**AUG7, AUGMIN subunit 7 in Arabidopsis thaliana**

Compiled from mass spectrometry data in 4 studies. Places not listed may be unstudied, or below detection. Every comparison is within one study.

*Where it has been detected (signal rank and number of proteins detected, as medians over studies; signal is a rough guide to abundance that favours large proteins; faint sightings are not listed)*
- whole plant: #3900 of 7700 (2 studies, 3200 to 4600)
- cell suspension culture: #3200 of 4800 (1 study)

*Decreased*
- 24 h white light vs 0 h (etiolated) — whole seedlings of Arabidopsis thaliana Col-0 grown 3 days in the dark — 1.8x (n=3)
- 48 h white light vs 0 h (etiolated) — whole seedlings of Arabidopsis thaliana Col-0 grown 3 days in the dark — 2x (n=3)
- 72 h white light vs 0 h (etiolated) — whole seedlings of Arabidopsis thaliana Col-0 grown 3 days in the dark — 2.5x (n=3)
- 96 h white light vs 0 h (etiolated) — whole seedlings of Arabidopsis thaliana Col-0 grown 3 days in the dark — 2.3x (n=3)
- nitrogen starvation vs control with nitrogen — Arabidopsis thaliana Col-0 plants — 8.2x (n=4)
- nitrogen starvation vs control with nitrogen, in atg7 knockout — Arabidopsis thaliana plants — 2.8x (n=4)